myo7ba (Unconventional myosin-VIIb isoform X1) in Danio rerio [A0AB32TRG3]

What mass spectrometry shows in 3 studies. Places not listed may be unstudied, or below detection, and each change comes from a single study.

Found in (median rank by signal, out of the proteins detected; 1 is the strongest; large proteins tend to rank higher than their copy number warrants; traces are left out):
- gut  #93 of 480 (1 study)
- gastrointestinal tract  #250 of 1700 (1 study)
- larva  #4200 of 6000 (1 study)